# PP_3758 Response regulator/sensor histidine kinase in Pseudomonas putida

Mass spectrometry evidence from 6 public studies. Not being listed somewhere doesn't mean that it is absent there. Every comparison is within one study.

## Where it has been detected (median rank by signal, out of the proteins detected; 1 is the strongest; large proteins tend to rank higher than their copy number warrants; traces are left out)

- cultured cells — #1100 of 1700 (3 studies, 950 to 1300)

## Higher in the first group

- isoprenol vs no isoprenol, in Pseudomonas putida KT2440 strain HGL0640 cultured in M9 glucose medium: 3.1x (n=3)
- 48 h vs 8 h in deepwell plates, in Pseudomonas putida KT2440 engineered strain 2595: 1.9x (n=3)
- 0.2 mM NaF vs no NaF in crcB deletion, in Pseudomonas putida KT2440 cells in early exponential growth: 1.6x (n=3)